**ZMO1164 Phosphate regulon transcriptional regulatory protein PhoB in Zymomonas mobilis**

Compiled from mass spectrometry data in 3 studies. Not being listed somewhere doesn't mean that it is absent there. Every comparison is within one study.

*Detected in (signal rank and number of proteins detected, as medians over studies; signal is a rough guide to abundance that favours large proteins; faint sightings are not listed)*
• cultured cells [rank 910 of 1400 (1 study)]

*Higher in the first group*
• cellobiose-adapted growth vs glucose growth, in cell pellets of Zymomonas mobilis ZM4 expressing Caulobacter crescentus glycosyl hydrolase GH3: 2.2-fold (n=3)
• cellobiose-adapted growth vs glucose growth, in extracellular fraction (culture supernatant) of Zymomonas mobilis ZM4 expressing Caulobacter crescentus glycosyl hydrolase GH3: 1.5-fold (n=3)
• aerobic vs anaerobic growth, rich medium, growth phase, in Zymomonas mobilis ZM4 cells grown in rich medium with glucose: 1.8-fold (n=3)
• aerobic vs anaerobic growth, rich medium, stationary phase, in Zymomonas mobilis ZM4 cells grown in rich medium with glucose: 2.3-fold (n=3)
• 0.3 M ethanol vs untreated minimal medium, in Zymomonas mobilis ZM4 cultures grown anaerobically: 1.7-fold (n=3)
• 0.6 M ethanol vs untreated minimal medium, in Zymomonas mobilis ZM4 cultures grown anaerobically: 1.9-fold (n=3)
• 0.8 M ethanol vs untreated minimal medium, in Zymomonas mobilis ZM4 cultures grown anaerobically: 1.8-fold (n=3)
• 0.15 M isobutanol vs untreated minimal medium, in Zymomonas mobilis ZM4 cultures grown anaerobically: 1.8-fold (n=4)